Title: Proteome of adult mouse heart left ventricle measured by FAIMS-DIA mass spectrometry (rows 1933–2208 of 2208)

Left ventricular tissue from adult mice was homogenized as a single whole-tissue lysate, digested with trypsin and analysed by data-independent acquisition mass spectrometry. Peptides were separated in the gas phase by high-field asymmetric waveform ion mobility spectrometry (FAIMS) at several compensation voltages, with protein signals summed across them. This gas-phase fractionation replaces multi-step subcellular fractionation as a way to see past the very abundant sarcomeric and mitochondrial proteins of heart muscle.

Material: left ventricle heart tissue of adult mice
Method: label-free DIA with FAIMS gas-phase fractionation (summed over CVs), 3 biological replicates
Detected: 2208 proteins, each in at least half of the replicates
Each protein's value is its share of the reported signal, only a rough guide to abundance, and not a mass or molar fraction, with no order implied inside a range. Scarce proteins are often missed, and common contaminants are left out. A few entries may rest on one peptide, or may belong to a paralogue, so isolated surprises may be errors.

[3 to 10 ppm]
gene,name
Abcb6,ATP-binding cassette sub-family B member 6
Ablim3,Actin-binding LIM protein 3
Acss2,"Acetyl-coenzyme A synthetase, cytoplasmic"
Adgra1,Adhesion G protein-coupled receptor A1
Aifm2,Ferroptosis suppressor protein 1
Akap1,"A-kinase anchor protein 1, mitochondrial"
Akt2,RAC-beta serine/threonine-protein kinase
Aldh16a1,Aldehyde dehydrogenase family 16 member A1
Aox1,Aldehyde oxidase 1
Aplp2,Amyloid beta precursor like protein 2
Apoe,Apolipoprotein E
Aqp7,Aquaporin-7
Arhgef7,Rho guanine nucleotide exchange factor 7
Arvcf,Splicing regulator ARVCF
Asb6,Ankyrin repeat and SOCS box protein 6
Atp6v0a1,V-type proton ATPase 116 kDa subunit a 1
Atp6v1h,V-type proton ATPase subunit H
B4gat1,"Beta-1,4-glucuronyltransferase 1"
Ca4,Carbonic anhydrase 4
Ccar2,Cell cycle and apoptosis regulator protein 2
Ccdc22,Coiled-coil domain-containing protein 22
Ccdc51,Mitochondrial potassium channel
Chmp7,Charged multivesicular body protein 7
Chp1,Calcineurin B homologous protein 1
Clint1,Clathrin interactor 1
Cnn2,Calponin-2
Coa7,Cytochrome c oxidase assembly factor 7
Cog5,Conserved oligomeric Golgi complex subunit 5
Cops5,COP9 signalosome complex subunit 5
Crot,Peroxisomal carnitine O-octanoyltransferase
Cstb,Cystatin-B
Dbnl,Drebrin-like protein
Dctn4,Dynactin subunit 4
Dcun1d1,DCN1-like protein 1
Ddo,D-aspartate oxidase
Ddrgk1,DDRGK domain-containing protein 1
Ddx21,Nucleolar RNA helicase 2
Dhrs1,Dehydrogenase/reductase SDR family member 1
Dnajc16,DnaJ homolog subfamily C member 16
Dnajc3,DnaJ homolog subfamily C member 3
Dsc2,Desmocollin-2
Dync1li2,Cytoplasmic dynein 1 light intermediate chain 2
Eng,Endoglin
Exoc4,Exocyst complex component 4
Fbln2,Fibulin-2
Fdps,Farnesyl pyrophosphate synthase
Fdx1,"Adrenodoxin, mitochondrial"
Fetub,Fetuin-B
Fkbp8,Peptidyl-prolyl cis-trans isomerase FKBP8
Flii,Protein flightless-1 homolog
Fmo2,Dimethylaniline monooxygenase [N-oxide-forming] 2
Fntb,Protein farnesyltransferase subunit beta
Galk2,N-acetylgalactosamine kinase
Gclc,Glutamate--cysteine ligase catalytic subunit
Gda,Guanine deaminase
Gdpd1,Lysophospholipase D GDPD1
Gdpgp1,GDP-D-glucose phosphorylase 1
Gnpda2,Glucosamine-6-phosphate deaminase 2
Grb14,Growth factor receptor-bound protein 14
Gucy1b1,Guanylate cyclase soluble subunit beta-1
H6pd,GDH/6PGL endoplasmic bifunctional protein
Hint3,Adenosine 5'-monophosphoramidase HINT3
Hmgb3,High mobility group protein B3
Hnrnpul2,Heterogeneous nuclear ribonucleoprotein U-like protein 2
Igf2r,Cation-independent mannose-6-phosphate receptor
Igfbp7,Insulin-like growth factor-binding protein 7
Ilf2,Interleukin enhancer-binding factor 2
Ilvbl,2-hydroxyacyl-CoA lyase 2
Ivns1abp,Influenza virus NS1A-binding protein homolog
Kcmf1,E3 ubiquitin-protein ligase KCMF1
Kdelr1,ER lumen protein-retaining receptor 1
Klhl31,Kelch-like protein 31
Klkb1,Plasma kallikrein
L3hypdh,Trans-L-3-hydroxyproline dehydratase
Lactb2,Endoribonuclease LACTB2
Lamtor1,Ragulator complex protein LAMTOR1
Lamtor2,Ragulator complex protein LAMTOR2
Ldah,Lipid droplet-associated hydrolase
Lifr,Leukemia inhibitory factor receptor
Lin7c,Protein lin-7 homolog C
Lrpap1,Alpha-2-macroglobulin receptor-associated protein
Mcts1,Malignant T-cell-amplified sequence 1
Metap1,Methionine aminopeptidase 1
Mettl9,Protein-L-histidine N-pros-methyltransferase
Minpp1,Multiple inositol polyphosphate phosphatase 1
Mocs3,Adenylyltransferase and sulfurtransferase MOCS3
Mogs,Mannosyl-oligosaccharide glucosidase
Mrm1,"rRNA methyltransferase 1, mitochondrial"
Mrps33,Small ribosomal subunit protein mS33
Mrps6,Small ribosomal subunit protein bS6m
Mtpap,"Poly(A) RNA polymerase, mitochondrial"
Mul1,Mitochondrial ubiquitin ligase activator of NFKB 1
Ncstn,Nicastrin
Ngly1,Peptide-N(4)-(N-acetyl-beta-glucosaminyl)asparagine amidase
Ntpcr,Cancer-related nucleoside-triphosphatase homolog
Nubp2,Cytosolic Fe-S cluster assembly factor NUBP2
Nudt12,NAD-capped RNA hydrolase NUDT12
Ociad2,OCIA domain-containing protein 2
Ogt,UDP-N-acetylglucosamine--peptide N-acetylglucosaminyltransferase 110 kDa subunit
Palld,Palladin
Pals2,Protein PALS2
Parp1,Poly [ADP-ribose] polymerase 1
Pars2,"Probable proline--tRNA ligase, mitochondrial"
Pbxip1,Pre-B-cell leukemia transcription factor-interacting protein 1
Pck2,"Phosphoenolpyruvate carboxykinase [GTP], mitochondrial"
Pcyt2,Ethanolamine-phosphate cytidylyltransferase
Pdap1,28 kDa heat- and acid-stable phosphoprotein
Pde12,"2',5'-phosphodiesterase 12"
Pex6,Peroxisomal ATPase PEX6
Pir,Pirin
Pkhd1l1,Fibrocystin-L
Pkn1,Serine/threonine-protein kinase N1
Plbd1,Phospholipase B-like 1
Plod1,"Procollagen-lysine,2-oxoglutarate 5-dioxygenase 1"
Pm20d1,N-fatty-acyl-amino acid synthase/hydrolase PM20D1
Pm20d2,Xaa-Arg dipeptidase
Ppm1a,Protein phosphatase 1A
Ppm1k,Protein phosphatase Mn(2+)-dependent 1K
Ppp1r12a,Protein phosphatase 1 regulatory subunit 12A
Ppp2ca,Serine/threonine-protein phosphatase 2A catalytic subunit alpha isoform
Prepl,Prolyl endopeptidase-like
Prune2,Protein prune homolog 2
Psmb5,Proteasome subunit beta type-5
Pter,N-acetyltaurine hydrolase
Puf60,Poly(U)-binding-splicing factor PUF60
Qki,KH domain-containing RNA-binding protein QKI
Qsox1,Sulfhydryl oxidase 1
Rab11fip5,Rab11 family-interacting protein 5
Rab3a,Ras-related protein Rab-3A
Rabl6,Rab-like protein 6
Rac1,Ras-related C3 botulinum toxin substrate 1
Ranbp1,Ran-specific GTPase-activating protein
Rap2b,Ras-related protein Rap-2b
Rbm39,RNA-binding protein 39
Rcc1,Regulator of chromosome condensation
Rer1,Protein RER1
Rhoc,Rho-related GTP-binding protein RhoC
Rictor,Rapamycin-insensitive companion of mTOR
Rilp,Rab-interacting lysosomal protein
Rnf14,E3 ubiquitin-protein ligase RNF14
Rpa2,Replication protein A 32 kDa subunit
Rptor,Regulatory-associated protein of mTOR
Sap18,Histone deacetylase complex subunit SAP18
Sars2,"Serine--tRNA ligase, mitochondrial"
Scamp1,Secretory carrier-associated membrane protein 1
Sec23ip,SEC23-interacting protein
Sec61a2,Protein transport protein Sec61 subunit alpha isoform 2
Sec61g,Protein transport protein Sec61 subunit gamma
Selenop,Selenoprotein P
Serpina10,Protein Z-dependent protease inhibitor
Set,Protein SET
Sgta,Small glutamine-rich tetratricopeptide repeat-containing protein alpha
Sh3bgrl,Adapter Sh3bgrl
Sh3glb1,Endophilin-B1
Skic8,Superkiller complex protein 8
Slc25a15,Mitochondrial ornithine transporter 1
Slc25a19,Mitochondrial thiamine pyrophosphate carrier
Slc35f6,Solute carrier family 35 member F6
Slc4a3,Anion exchange protein 3
Smyd5,Protein-lysine N-trimethyltransferase SMYD5
Snrpd1,Small nuclear ribonucleoprotein Sm D1
Spcs2,Signal peptidase complex subunit 2
Srm,Spermidine synthase
Srp68,Signal recognition particle subunit SRP68
Stk38,Serine/threonine-protein kinase 38
Stx16,Syntaxin-16
Stxbp3,Syntaxin-binding protein 3
Synpo2,Synaptopodin-2
Tamm41,"Phosphatidate cytidylyltransferase, mitochondrial"
TCAIM,"T-cell activation inhibitor, mitochondrial"
Thop1,Thimet oligopeptidase
Tmem167a,Protein kish-A
Tpm4,Tropomyosin alpha-4 chain
Tppp3,Tubulin polymerization-promoting protein family member 3
Tpr,Nucleoprotein TPR
Tprg1l,Tumor protein p63-regulated gene 1-like protein
Tprkb,EKC/KEOPS complex subunit Tprkb
Trappc11,Trafficking protein particle complex subunit 11
Trappc5,Trafficking protein particle complex subunit 5
Trip12,E3 ubiquitin-protein ligase TRIP12
Tubal3,Tubulin alpha chain-like 3
Txndc17,Thioredoxin domain-containing protein 17
Txndc9,Thioredoxin domain-containing protein 9
Uba2,SUMO-activating enzyme subunit 2
Ube2h,Ubiquitin-conjugating enzyme E2 H
Ube2r2,Ubiquitin-conjugating enzyme E2 R2
Ufc1,Ubiquitin-fold modifier-conjugating enzyme 1
Ufd1,Ubiquitin recognition factor in ER-associated degradation protein 1
Uqcc2,Ubiquinol-cytochrome c reductase complex assembly factor 2
Usp19,Ubiquitin carboxyl-terminal hydrolase 19
Usp24,Ubiquitin carboxyl-terminal hydrolase 24
Usp4,Ubiquitin carboxyl-terminal hydrolase 4
Vac14,Protein VAC14 homolog
Vars2,"Valine--tRNA ligase, mitochondrial"
Vcan,Versican core protein
Vps18,Vacuolar protein sorting-associated protein 18 homolog
Wdr77,Methylosome protein WDR77
Zng1,Zinc-regulated GTPase metalloprotein activator 1

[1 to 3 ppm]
gene,protein
Acot8,Acyl-coenzyme A thioesterase 8
Ago2,Protein argonaute-2
Alkbh7,"Alpha-ketoglutarate-dependent dioxygenase alkB homolog 7, mitochondrial"
Alpk3,Alpha-protein kinase 3
Angel2,Protein angel homolog 2
Ankfy1,Rabankyrin-5
Arl2,ADP-ribosylation factor-like protein 2
Atp2b1,Plasma membrane calcium-transporting ATPase 1
Brox,BRO1 domain-containing protein BROX
Btnl9,Butyrophilin-like protein 9
Carm1,Histone-arginine methyltransferase CARM1
Cars1,"Cysteine--tRNA ligase, cytoplasmic"
CEFIP,Cardiac-enriched FHL2-interacting protein
Celf1,CUGBP Elav-like family member 1
Chmp3,Charged multivesicular body protein 3
Chmp4b,Charged multivesicular body protein 4b
Clcc1,Chloride channel CLIC-like protein 1
Csad,Cysteine sulfinic acid decarboxylase
Dcxr,L-xylulose reductase
Ddx17,Probable ATP-dependent RNA helicase DDX17
Dkc1,H/ACA ribonucleoprotein complex subunit DKC1
Eif2s3x,"Eukaryotic translation initiation factor 2 subunit 3, X-linked"
Entpd5,Ectonucleoside triphosphate diphosphohydrolase 5
Epn2,Epsin-2
Esam,Endothelial cell-selective adhesion molecule
Exoc7,Exocyst complex component 7
Fbxo40,F-box only protein 40
Gclm,Glutamate--cysteine ligase regulatory subunit
Ghdc,GH3 domain-containing protein
Git2,ARF GTPase-activating protein GIT2
Gpat3,Glycerol-3-phosphate acyltransferase 3
Gsta3,Glutathione S-transferase A3
Hmgcs1,"Hydroxymethylglutaryl-CoA synthase, cytoplasmic"
Map1lc3a,Microtubule-associated protein 1 light chain 3 alpha
Map1lc3b,Microtubule-associated protein 1 light chain 3 beta
Mcl1,Induced myeloid leukemia cell differentiation protein Mcl-1 homolog
Mpdu1,Mannose-P-dolichol utilization defect 1 protein
Mpp1,55 kDa erythrocyte membrane protein
Nt5c1a,Cytosolic 5'-nucleotidase 1A
Nudt5,ADP-sugar pyrophosphatase
P4ha1,Prolyl 4-hydroxylase subunit alpha-1
Pacs1,Phosphofurin acidic cluster sorting protein 1
Pfn2,Profilin-2
Plpp7,Inactive phospholipid phosphatase 7
Pnpo,Pyridoxine-5'-phosphate oxidase
Pon1,Serum paraoxonase/arylesterase 1
Ppip5k2,Inositol hexakisphosphate and diphosphoinositol-pentakisphosphate kinase 2
Ppp3ca,Protein phosphatase 3 catalytic subunit alpha
Prkab1,5'-AMP-activated protein kinase subunit beta-1
Relch,RAB11-binding protein RELCH
Rilpl1,RILP-like protein 1
Rnf123,E3 ubiquitin-protein ligase RNF123
Rprd1b,Regulation of nuclear pre-mRNA domain-containing protein 1B
Rufy1,RUN and FYVE domain-containing protein 1
S100a11,Protein S100-A11
Sbf1,Myotubularin-related protein 5
Scamp3,Secretory carrier-associated membrane protein 3
Sec31a,Protein transport protein Sec31A
Septin4,Septin-4
Serpina3n,Serine protease inhibitor A3N
Snap23,Synaptosomal-associated protein 23
Snap29,Synaptosomal-associated protein 29
Stx7,Syntaxin-7
Tatdn1,Deoxyribonuclease TATDN1
Tbc1d4,TBC1 domain family member 4
Tbc1d9b,TBC1 domain family member 9B
Thnsl1,Threonine synthase-like 1
Tor1b,Torsin-1B
Trim3,Tripartite motif-containing protein 3
Trim63,E3 ubiquitin-protein ligase TRIM63
Trmt1l,tRNA (guanine(27)-N(2))-dimethyltransferase
Tsen34,tRNA-splicing endonuclease subunit Sen34
U2af2,Splicing factor U2AF 65 kDa subunit
Ubr3,E3 ubiquitin-protein ligase UBR3
Zfand1,AN1-type zinc finger protein 1
Zpr1,Zinc finger protein ZPR1

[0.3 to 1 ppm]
gene,name
Dennd4c,DENN domain-containing protein 4C
Tomm7,Mitochondrial import receptor subunit TOM7 homolog